Title: Sodium/potassium exporting P-type ATPase 5 (ENA5) in Saccharomyces cerevisiae

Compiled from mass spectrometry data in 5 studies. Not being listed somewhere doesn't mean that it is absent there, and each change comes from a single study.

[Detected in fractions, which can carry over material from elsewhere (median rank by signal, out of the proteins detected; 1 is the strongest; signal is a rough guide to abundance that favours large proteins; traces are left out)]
• cultured cells, nucleus [#270 of 3400 (1 study)]
• cultured cells, chromatin [#570 of 4000 (1 study)]

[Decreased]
• ups1Δ vs wild type, in Saccharomyces cerevisiae cells grown in synthetic complete glucose medium: 1.5× (n=4)
• Zeocin vs untreated, in wild-type cells, in chromatin fraction of alpha-factor G1-arrested Saccharomyces cerevisiae cells: 1.5× (n=3)
• 2 h glycerol at 37°C vs glucose, wild type, in Saccharomyces cerevisiae BY4741 cells: quantified only in WT glucose (n=4)

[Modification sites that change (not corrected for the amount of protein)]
• S516 phosphorylation (Q12691): starvation vs exponential growth, in Saccharomyces cerevisiae BY4741 cells: quantified only in Exponential (n=2)